Gossypium hirsutum LOC107936958 Peptidyl-prolyl cis-trans isomerase

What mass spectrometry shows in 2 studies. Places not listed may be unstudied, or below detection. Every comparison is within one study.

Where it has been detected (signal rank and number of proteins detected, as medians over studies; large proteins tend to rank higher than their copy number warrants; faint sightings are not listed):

mature pollen: rank 220 of 4400 (1 study)
pollen: rank 130 of 810 (1 study)
pollen, binucleate microspore stage: rank 660 of 4500 (1 study)